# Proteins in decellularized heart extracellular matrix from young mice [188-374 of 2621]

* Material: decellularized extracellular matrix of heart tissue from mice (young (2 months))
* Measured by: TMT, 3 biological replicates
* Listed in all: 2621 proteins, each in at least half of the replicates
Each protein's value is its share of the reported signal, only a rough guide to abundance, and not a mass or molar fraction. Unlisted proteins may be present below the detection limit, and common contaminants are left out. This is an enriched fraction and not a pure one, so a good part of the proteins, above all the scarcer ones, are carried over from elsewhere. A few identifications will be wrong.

* Large ribosomal subunit protein uL23 (Rpl23a): 410 ppm, known location: cytoplasm and nucleus
* Large ribosomal subunit protein uL4 (Rpl4): 410 ppm, known location: cytoplasm
* Large ribosomal subunit protein eL22 (Rpl22): 410 ppm, known location: cytoplasm
* Prohibitin 1 (Phb1): 400 ppm, known location: mitochondrion and nucleus
* Large ribosomal subunit protein uL10 (Rplp0): 400 ppm, known location: nucleus and cytoplasm
* Elongation factor G, mitochondrial (Gfm1): 400 ppm, known location: mitochondrion
* Chymotrypsinogen B (Ctrb1): 400 ppm, known location: secreted and extracellular space
* ATP-dependent RNA helicase DDX3X (Ddx3x): 390 ppm, known location: cell membrane and nucleus
* Sarcalumenin (Srl): 390 ppm, known location: sarcoplasmic reticulum lumen and sarcoplasmic reticulum membrane
* Flotillin-1 (Flot1): 390 ppm, known location: cell membrane and endosome
* Large ribosomal subunit protein uL30 (Rpl7): 390 ppm, known location: cytoplasm
* F-actin-capping protein subunit beta (Capzb): 380 ppm, known location: cytoplasm and cytoskeleton
* Propionyl-CoA carboxylase alpha chain, mitochondrial (Pcca): 380 ppm, known location: mitochondrion
* Glycogen phosphorylase, brain form (Pygb): 380 ppm
* Cysteine and glycine-rich protein 3 (Csrp3): 380 ppm, known location: nucleus and cytoplasm
* Serpin H1 (Serpinh1): 380 ppm, known location: endoplasmic reticulum
* MICOS complex subunit Mic27 (Apool): 370 ppm, known location: mitochondrion
* Methylmalonate-semialdehyde/malonate-semialdehyde dehydrogenase [acylating], mitochondrial (Aldh6a1): 370 ppm, known location: mitochondrion
* Isocitrate dehydrogenase [NAD] subunit alpha, mitochondrial (Idh3a): 370 ppm, known location: mitochondrion
* Alpha-1-syntrophin (Snta1): 370 ppm, known location: cell membrane and sarcolemma
* Large ribosomal subunit protein eL20 (Rpl18a): 370 ppm, known location: cytoplasm
* MICOS complex subunit MIC13 (Micos13): 370 ppm, known location: mitochondrion
* Small ribosomal subunit protein uS11 (Rps14): 360 ppm, known location: cytoplasm and nucleus
* Small ribosomal subunit protein uS17 (Rps11): 360 ppm, known location: cytoplasm and nucleus
* Small ribosomal subunit protein uS5 (Rps2): 360 ppm, known location: cytoplasm and nucleus
* Regulator of microtubule dynamics protein 1 (Rmdn1): 360 ppm, known location: cytoplasm and cytoskeleton
* BAG family molecular chaperone regulator 3 (Bag3): 360 ppm, known location: nucleus and cytoplasm
* Hydroxysteroid dehydrogenase-like protein 2 (Hsdl2): 360 ppm, known location: peroxisome and mitochondrion
* Signal recognition particle 9 kDa protein (Srp9): 350 ppm, known location: cytoplasm
* Heat shock protein 75 kDa, mitochondrial (Trap1): 350 ppm, known location: mitochondrion
* Large ribosomal subunit protein eL28 (Rpl28): 350 ppm, known location: cytoplasm
* Small ribosomal subunit protein uS4 (Rps9): 350 ppm, known location: cytoplasm and nucleus
* Small ribosomal subunit protein eS19 (Rps19): 350 ppm, known location: cytoplasm and nucleus
* Xin actin-binding repeat-containing protein 2 (Xirp2): 350 ppm, known location: cell junction
* Heterogeneous nuclear ribonucleoprotein M (Hnrnpm): 340 ppm, known location: nucleus
* Myosin light chain 3 (Myl3): 340 ppm
* Caveolin-1 (Cav1): 340 ppm, known location: Golgi and cell membrane
* Alpha-crystallin B chain (Cryab): 340 ppm, known location: cytoplasm and cytosol
* NADH dehydrogenase [ubiquinone] 1 beta subcomplex subunit 4 (Ndufb4): 340 ppm, known location: mitochondrion
* Small ribosomal subunit protein eS7 (Rps7): 340 ppm, known location: cytoplasm and cytoskeleton
* NADH dehydrogenase [ubiquinone] 1 alpha subcomplex subunit 5 (Ndufa5): 330 ppm, known location: mitochondrion
* 2,4-dienoyl-CoA reductase [(3E)-enoyl-CoA-producing], mitochondrial (Decr1): 330 ppm, known location: mitochondrion
* Acetyl-coenzyme A synthetase 2-like, mitochondrial (Acss1): 330 ppm, known location: mitochondrion
* Lipoamide acyltransferase component of branched-chain alpha-keto acid dehydrogenase complex, mitochondrial (Dbt): 330 ppm, known location: mitochondrion
* EMILIN-1 (Emilin1): 330 ppm, known location: secreted and extracellular space
* Clathrin heavy chain 1 (Cltc): 320 ppm, known location: cytoplasmic vesicle membrane and membrane
* Large ribosomal subunit protein uL11 (Rpl12): 320 ppm, known location: cytoplasm
* Acyl-coenzyme A thioesterase 13 (Acot13): 320 ppm, known location: cytoplasm and cytosol
* FYVE and coiled-coil domain-containing protein 1 (Fyco1): 320 ppm, known location: cytoplasmic vesicle and autophagosome
* Ubiquinone biosynthesis protein COQ9, mitochondrial (Coq9): 320 ppm, known location: mitochondrion
* Small ribosomal subunit protein eS24 (Rps24): 320 ppm, known location: cytoplasm and nucleus
* ATP synthase F(0) complex subunit g, mitochondrial (Atp5mg): 320 ppm, known location: mitochondrion
* Creatine kinase S-type, mitochondrial (Ckmt2): 320 ppm, known location: mitochondrion
* Mitochondrial carrier homolog 2 (Mtch2): 310 ppm, known location: mitochondrion
* Cytochrome b-c1 complex subunit 8 (Uqcrq): 310 ppm, known location: mitochondrion
* Collagen alpha-1(III) chain (Col3a1): 310 ppm, known location: secreted and extracellular space
* Eukaryotic translation initiation factor 5A-1 (Eif5a): 310 ppm, known location: cytoplasm and nucleus
* Large ribosomal subunit protein eL33 (Rpl35a): 310 ppm, known location: cytoplasm
* Bifunctional glutamate/proline--tRNA ligase (Eprs1): 310 ppm, known location: cytoplasm and cytosol
* Small ribosomal subunit protein eS8 (Rps8): 310 ppm, known location: cytoplasm and membrane
* NADH dehydrogenase [ubiquinone] 1 alpha subcomplex subunit 6 (Ndufa6): 310 ppm, known location: mitochondrion
* Heterogeneous nuclear ribonucleoproteins C1/C2 (Hnrnpc): 310 ppm, known location: nucleus
* Methylglutaconyl-CoA hydratase, mitochondrial (Auh): 310 ppm, known location: mitochondrion
* Small ribosomal subunit protein eS12 (Rps12): 310 ppm, known location: nucleus and nucleolus
* Peroxiredoxin-2 (Prdx2): 300 ppm, known location: cytoplasm
* Annexin A11 (Anxa11): 300 ppm, known location: cytoplasm and melanosome
* F-actin-capping protein subunit alpha-2 (Capza2): 300 ppm
* Catenin alpha-1 (Ctnna1): 300 ppm, known location: cytoplasm and cytoskeleton
* Adenylosuccinate synthetase isozyme 1 (Adss1): 300 ppm, known location: cytoplasm and membrane
* Isobutyryl-CoA dehydrogenase, mitochondrial (Acad8): 300 ppm, known location: mitochondrion
* Four and a half LIM domains protein 2 (Fhl2): 300 ppm, known location: cytoplasm and nucleus
* Vigilin (Hdlbp): 300 ppm, known location: cytoplasm and nucleus
* Superoxide dismutase [Mn], mitochondrial (Sod2): 290 ppm, known location: mitochondrion
* T-complex protein 1 subunit alpha (Tcp1): 290 ppm, known location: cytoplasm and cytosol
* Large ribosomal subunit protein uL15 (Rpl27a): 290 ppm, known location: cytoplasm
* Large ribosomal subunit protein uL22 (Rpl17): 290 ppm, known location: cytoplasm
* Large ribosomal subunit protein eL24 (Rpl24): 290 ppm, known location: cytoplasm
* Sterol carrier protein 2 (Scp2): 290 ppm, known location: cytoplasm and peroxisome
* NADH dehydrogenase [ubiquinone] iron-sulfur protein 2, mitochondrial (Ndufs2): 290 ppm, known location: mitochondrion
* Malate dehydrogenase, mitochondrial (Mdh2): 280 ppm, known location: mitochondrion
* Peroxisomal multifunctional enzyme type 2 (Hsd17b4): 280 ppm, known location: peroxisome
* GTP:AMP phosphotransferase AK3, mitochondrial (Ak3): 280 ppm, known location: mitochondrion
* Non-POU domain-containing octamer-binding protein (Nono): 280 ppm, known location: nucleus and nucleolus
* Junction plakoglobin (Jup): 280 ppm, known location: cell junction and adherens junction
* Lon protease homolog, mitochondrial (Lonp1): 280 ppm, known location: mitochondrion
* Cytochrome b-c1 complex subunit 9 (Uqcr10): 280 ppm, known location: mitochondrion
* Rho GDP-dissociation inhibitor 1 (Arhgdia): 280 ppm, known location: cytoplasm
* Dynamin-like GTPase OPA1, mitochondrial (Opa1): 280 ppm, known location: mitochondrion
* NADH dehydrogenase [ubiquinone] iron-sulfur protein 3, mitochondrial (Ndufs3): 280 ppm, known location: mitochondrion
* Heterogeneous nuclear ribonucleoprotein U (Hnrnpu): 280 ppm, known location: nucleus and chromosome
* Elongation factor 1-gamma (Eef1g): 280 ppm
* Nascent polypeptide-associated complex subunit alpha, muscle-specific form (Naca): 270 ppm, known location: cytoplasm and nucleus
* Mitochondrial pyruvate carrier 2 (Mpc2): 270 ppm, known location: mitochondrion
* Triosephosphate isomerase (Tpi1): 270 ppm, known location: cytoplasm
* T-complex protein 1 subunit theta (Cct8): 270 ppm, known location: cytoplasm and cytoskeleton
* Succinate dehydrogenase [ubiquinone] iron-sulfur subunit, mitochondrial (Sdhb): 270 ppm, known location: mitochondrion
* Sulfide:quinone oxidoreductase, mitochondrial (Sqor): 270 ppm, known location: mitochondrion
* Mitofusin-1 (Mfn1): 270 ppm, known location: mitochondrion
* EH domain-containing protein 4 (Ehd4): 260 ppm, known location: early endosome membrane and recycling endosome membrane
* Complement C3 (C3): 260 ppm, known location: secreted and cell surface
* Large ribosomal subunit protein eL36 (Rpl36): 260 ppm, known location: cytoplasm and cytosol
* Succinate--CoA ligase [GDP-forming] subunit beta, mitochondrial (Suclg2): 260 ppm, known location: mitochondrion
* Calsequestrin-2 (Casq2): 260 ppm, known location: sarcoplasmic reticulum lumen
* 10 kDa heat shock protein, mitochondrial (Hspe1): 260 ppm, known location: mitochondrion
* Decorin (Dcn): 260 ppm, known location: secreted and extracellular space
* Pyruvate dehydrogenase protein X component, mitochondrial (Pdhx): 260 ppm, known location: mitochondrion
* Synaptopodin-2 (Synpo2): 260 ppm, known location: nucleus and cytoplasm
* Cofilin-1 (Cfl1): 260 ppm, known location: nucleus and cytoplasm
* Hemoglobin subunit beta-1 (Hbb-b1): 260 ppm
* Large ribosomal subunit protein uL14 (Rpl23): 250 ppm, known location: cytoplasm
* Glutamate dehydrogenase 1, mitochondrial (Glud1): 250 ppm, known location: mitochondrion and endoplasmic reticulum
* D-beta-hydroxybutyrate dehydrogenase, mitochondrial (Bdh1): 250 ppm, known location: mitochondrion
* Protein disulfide-isomerase (P4hb): 250 ppm, known location: endoplasmic reticulum and melanosome
* Troponin I, cardiac muscle (Tnni3): 250 ppm
* Large ribosomal subunit protein uL18 (Rpl5): 250 ppm, known location: cytoplasm and nucleus
* Large ribosomal subunit protein P2 (Rplp2): 250 ppm
* Probable ATP-dependent RNA helicase DDX5 (Ddx5): 250 ppm, known location: nucleus and nucleolus
* Hexokinase-2 (Hk2): 250 ppm, known location: mitochondrion and cytoplasm
* Aldo-keto reductase family 1 member B1 (Akr1b1): 250 ppm, known location: cytoplasm
* L-lactate dehydrogenase B chain (Ldhb): 250 ppm, known location: cytoplasm and mitochondrion
* Leucine-rich PPR motif-containing protein, mitochondrial (Lrpprc): 250 ppm, known location: mitochondrion and nucleus
* Heterogeneous nuclear ribonucleoprotein A3 (Hnrnpa3): 240 ppm, known location: nucleus
* Dystonin (Dst): 240 ppm, known location: cytoplasm and cytoskeleton
* T-complex protein 1 subunit epsilon (Cct5): 240 ppm, known location: cytoplasm and cytoskeleton
* Beta-enolase (Eno3): 240 ppm, known location: cytoplasm
* Transforming growth factor-beta-induced protein ig-h3 (Tgfbi): 240 ppm, known location: secreted and extracellular space
* Hepatoma-derived growth factor (Hdgf): 240 ppm, known location: nucleus and cytoplasm
* Cytochrome c oxidase subunit 5B, mitochondrial (Cox5b): 240 ppm, known location: mitochondrion
* Acyl-CoA dehydrogenase family member 11 (Acad11): 240 ppm, known location: peroxisome and mitochondrion
* Parkinson disease protein 7 homolog (Park7): 240 ppm, known location: cell membrane and cytoplasm
* Eukaryotic translation initiation factor 3 subunit C (Eif3c): 240 ppm, known location: cytoplasm
* Mitochondrial inner membrane m-AAA protease component AFG3L2 (Afg3l2): 240 ppm, known location: mitochondrion
* Actin-binding LIM protein 1 (Ablim1): 240 ppm, known location: cytoplasm and cytoskeleton
* Heat shock 70 kDa protein 4 (Hspa4): 240 ppm, known location: cytoplasm
* Microtubule-associated protein 4 (Map4): 240 ppm, known location: cytoplasm and cytoskeleton
* Amine oxidase [flavin-containing] B (Maob): 230 ppm, known location: mitochondrion
* Electron transfer flavoprotein subunit beta (Etfb): 230 ppm, known location: mitochondrion
* NADH dehydrogenase [ubiquinone] 1 alpha subcomplex subunit 7 (Ndufa7): 230 ppm, known location: mitochondrion
* ATP synthase F(0) complex subunit 8 (Mtatp8): 230 ppm, known location: mitochondrion
* Collagen alpha-1(V) chain (Col5a1): 230 ppm, known location: secreted and extracellular space
* Hemoglobin subunit alpha (Hba): 230 ppm
* Atypical kinase COQ8A, mitochondrial (Coq8a): 230 ppm, known location: mitochondrion
* Large ribosomal subunit protein eL15 (Rpl15): 230 ppm, known location: cytoplasm
* Obscurin-like protein 1 (Obsl1): 230 ppm, known location: cytoplasm and perinuclear region
* Papilin (Papln): 230 ppm, known location: secreted
* Dihydrolipoyl dehydrogenase, mitochondrial (Dld): 230 ppm, known location: mitochondrion and nucleus
* Mitochondrial import receptor subunit TOM40 homolog (Tomm40): 230 ppm, known location: mitochondrion
* Collagen alpha-1(IV) chain (Col4a1): 230 ppm, known location: secreted and extracellular space
* Gelsolin (Gsn): 230 ppm, known location: cytoplasm and cytoskeleton
* 2-oxoisovalerate dehydrogenase subunit alpha, mitochondrial (Bckdha): 220 ppm, known location: mitochondrion
* Flotillin-2 (Flot2): 220 ppm, known location: cell membrane and membrane
* Calcium/calmodulin-dependent protein kinase type II subunit delta (Camk2d): 220 ppm, known location: cell membrane and sarcolemma
* Large ribosomal subunit protein uL13 (Rpl13a): 220 ppm, known location: cytoplasm
* Nuclear mitotic apparatus protein 1 (Numa1): 220 ppm, known location: nucleus and nucleoplasm
* Myosin-1 (Myh1): 220 ppm, known location: cytoplasm and myofibril
* Myosin light chain kinase 3 (Mylk3): 220 ppm, known location: cytoplasm
* Beta-taxilin (Txlnb): 220 ppm
* Kinesin-1 heavy chain (Kif5b): 220 ppm, known location: cytoplasm and cytoskeleton
* Mitochondrial pyruvate carrier 1 (Mpc1): 220 ppm, known location: mitochondrion
* ATP synthase F(0) complex subunit C1, mitochondrial (Atp5mc1): 220 ppm, known location: mitochondrion
* 3-hydroxyisobutyryl-CoA hydrolase, mitochondrial (Hibch): 220 ppm, known location: mitochondrion
* Staphylococcal nuclease domain-containing protein 1 (Snd1): 220 ppm, known location: cytoplasm and nucleus
* EH domain-containing protein 2 (Ehd2): 210 ppm, known location: cell membrane and membrane
* cAMP-dependent protein kinase catalytic subunit alpha (Prkaca): 210 ppm, known location: cytoplasm and cell membrane
* Guanine nucleotide-binding protein G(i) subunit alpha-2 (Gnai2): 210 ppm, known location: cytoplasm and cytoskeleton
* 3-oxoacyl-[acyl-carrier-protein] reductase (Cbr4): 210 ppm, known location: mitochondrion
* Pyruvate carboxylase, mitochondrial (Pc): 210 ppm, known location: mitochondrion
* Ribosome maturation protein SBDS (Sbds): 210 ppm, known location: cytoplasm and nucleus
* von Willebrand factor (Vwf): 200 ppm, known location: secreted and extracellular space
* Large ribosomal subunit protein uL16 (Rpl10): 200 ppm, known location: cytoplasm
* T-complex protein 1 subunit delta (Cct4): 200 ppm, known location: cytoplasm and melanosome
* T-complex protein 1 subunit zeta (Cct6a): 200 ppm, known location: cytoplasm
* Dermatopontin (Dpt): 200 ppm, known location: secreted and extracellular space
* Large ribosomal subunit protein eL27 (Rpl27): 200 ppm, known location: cytoplasm and cytosol
* Large ribosomal subunit protein eL31 (Rpl31): 200 ppm, known location: cytoplasm
* Protein transport protein Sec31A (Sec31a): 200 ppm, known location: cytoplasm and cytoplasmic vesicle
* NADH dehydrogenase [ubiquinone] 1 subunit C2 (Ndufc2): 200 ppm, known location: mitochondrion
* Histone H1.2 (H1-2): 200 ppm, known location: nucleus and chromosome
* Small ribosomal subunit protein uS13 (Rps18): 200 ppm, known location: cytoplasm
* Lamin-B2 (Lmnb2): 200 ppm, known location: nucleus
* Eukaryotic translation initiation factor 3 subunit I (Eif3i): 190 ppm, known location: cytoplasm
* Mitochondrial fission process protein 1 (Mtfp1): 190 ppm, known location: mitochondrion
* Myosin-10 (Myh10): 190 ppm, known location: cell projection and lamellipodium
* Small ribosomal subunit protein RACK1 (Rack1): 190 ppm, known location: cell membrane and cytoplasm
* Annexin A6 (Anxa6): 190 ppm, known location: cytoplasm and melanosome
* Ubiquinone biosynthesis monooxygenase COQ6, mitochondrial (Coq6): 190 ppm, known location: mitochondrion and Golgi
* ATP synthase F(0) complex subunit j, mitochondrial (Atp5mj): 190 ppm, known location: mitochondrion